TG 14:0_34:4

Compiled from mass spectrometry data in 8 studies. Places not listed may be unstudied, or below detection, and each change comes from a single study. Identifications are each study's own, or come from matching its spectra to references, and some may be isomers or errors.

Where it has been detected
- blood plasma (Homo sapiens); 3 studies
- blood serum (Homo sapiens); 1 study
- umbilical cord blood plasma (Homo sapiens); 1 study
- MCF-7 cells (Homo sapiens); 1 study
- T-47D cells (Homo sapiens); 1 study
- liver (Mus musculus); 1 study
- white adipose tissue (Myotis lucifugus); 1 study

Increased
- giredestrant plus palbociclib (7 days) vs DMSO [human MCF-7 breast cancer cells]: 2x (n=4)

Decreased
- chronic 10% CCl4 vs olive oil control [liver of adult male mice]: 2x (n=6)